C4, Complement C4 in Bos taurus [P01030]

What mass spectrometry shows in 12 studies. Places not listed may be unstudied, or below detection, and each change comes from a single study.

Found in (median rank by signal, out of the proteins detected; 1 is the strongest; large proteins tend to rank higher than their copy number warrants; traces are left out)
* blood serum | rank 43 of 400 (1 study)
* blood plasma | rank 92 of 220 (2 studies, 81 to 100)
* arcuate nucleus | rank 610 of 4300 (1 study)
* kidney | rank 690 of 5200 (1 study)
* milk | rank 270 of 400 (1 study)
* rumen epithelium | rank 820 of 3000 (1 study)
* embryo | rank 620 of 1700 (1 study)
* 4-6 cell embryo | rank 870 of 1600 (1 study)
* cumulus cells | rank 1100 of 2100 (1 study)

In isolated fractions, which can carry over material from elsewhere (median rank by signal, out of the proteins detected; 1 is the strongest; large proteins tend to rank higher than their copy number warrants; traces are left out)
* fetal bovine serum, small extracellular vesicles | rank 17 of 800 (1 study)
* BL20 cells, extracellular vesicles (Bos taurus with Theileria annulata) | rank 53 of 810 (1 study)

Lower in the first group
* heat inactivation after EV depletion vs no heat inactivation, in small extracellular vesicles isolated by ultracentrifugation from foetal bovine serum: 2.3× (n=3)
* heat inactivation after EV depletion vs heat inactivation before EV depletion, in small extracellular vesicles isolated by ultracentrifugation from foetal bovine serum: 2.1× (n=3)